## Peptidylprolyl isomerase (LOC103634744) in Zea mays [K7V9L0]

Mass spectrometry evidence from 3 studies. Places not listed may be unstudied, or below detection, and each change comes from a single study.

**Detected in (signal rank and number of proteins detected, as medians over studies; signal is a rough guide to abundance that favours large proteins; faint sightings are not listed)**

leaf (Zea mays with Bipolaris maydis): rank 430 of 680 (1 study)
leaf: rank 720 of 1500 (2 studies, 550 to 880)

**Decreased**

leaves of drought-sensitive popcorn inbred line L61 (Zea mays var. everta) | water stress vs well-watered | 1.6-fold (n=3)